Title: SCO0408 – Probable methyltransferase, Streptomyces coelicolor

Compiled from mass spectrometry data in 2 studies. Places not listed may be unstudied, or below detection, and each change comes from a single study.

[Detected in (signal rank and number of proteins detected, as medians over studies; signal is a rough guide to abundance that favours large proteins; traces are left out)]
• cultured cells [no. 930 of 1800 (1 study)]

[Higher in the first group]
• strain 2H1I vs wild type [Streptomyces coelicolor colonies grown on SFM agar]: 23-fold (n=3)
• strain 8H1B vs wild type [Streptomyces coelicolor colonies grown on SFM agar]: 1.6-fold (n=3)
• strain 9H1A vs wild type [Streptomyces coelicolor colonies grown on SFM agar]: 28-fold (n=3)
• strain 9H1B vs wild type [Streptomyces coelicolor colonies grown on SFM agar]: 2.1-fold (n=3)